**Sus scrofa Non-lysosomal glucosylceramidase (GBA2)**

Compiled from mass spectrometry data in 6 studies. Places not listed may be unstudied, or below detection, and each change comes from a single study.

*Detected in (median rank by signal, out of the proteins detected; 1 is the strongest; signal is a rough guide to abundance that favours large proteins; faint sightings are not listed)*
ileum — #1300 of 3300 (1 study)
proximal colon — #1400 of 3500 (1 study)
jejunum — #1500 of 3500 (1 study)
liver — #2200 of 5600 (1 study)
granulosa cells — #2200 of 4300 (1 study)
duodenum — #2300 of 3500 (1 study)
caudate nucleus — #3100 of 5100 (1 study)
anterior pituitary cells — #3900 of 6400 (1 study)
pancreas — #3900 of 6000 (1 study)